Bacillus subtilis yoxC, Uncharacterized protein YoxC [P28670]

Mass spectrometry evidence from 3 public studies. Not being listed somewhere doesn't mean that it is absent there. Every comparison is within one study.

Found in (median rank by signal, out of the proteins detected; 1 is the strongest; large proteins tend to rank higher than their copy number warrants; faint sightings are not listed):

- pellicle biofilm  rank 1600 of 2500 (1 study)

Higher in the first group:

- 3% ethanol (60 min) vs untreated [Bacillus subtilis PY79 wild-type cells]: quantified only in WT ethanol (n=3)
- 30 min at 54 °C vs before heat shock, wild type [Bacillus subtilis cultures grown in LB medium at 37 °C]: quantified only in WT 30 min (n=3)
- 60 min at 54 °C vs before heat shock, wild type [Bacillus subtilis cultures grown in LB medium at 37 °C]: quantified only in WT 60 min (n=3)

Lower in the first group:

- 20 h vs 8 h of biofilm growth [pellicle biofilm of Bacillus subtilis NCIB 3610]: quantified only in 8 h (n=3)
- 32 h vs 8 h of biofilm growth [pellicle biofilm of Bacillus subtilis NCIB 3610]: 12-fold (n=3)